Title: CTHT_0031390 – Putative mitochondrial 10 kDa heat shock protein in Chaetomium thermophilum

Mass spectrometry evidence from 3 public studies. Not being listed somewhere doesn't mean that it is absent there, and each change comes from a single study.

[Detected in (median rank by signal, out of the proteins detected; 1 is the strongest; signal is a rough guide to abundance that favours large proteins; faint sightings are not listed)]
  cultured cells: #120 of 5000 (1 study)
  mycelium: #280 of 3700 (1 study)

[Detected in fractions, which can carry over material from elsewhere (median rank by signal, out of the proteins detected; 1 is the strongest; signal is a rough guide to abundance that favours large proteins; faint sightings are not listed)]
  cultured cells, high-molecular-weight SEC fractions: #280 of 3000 (1 study)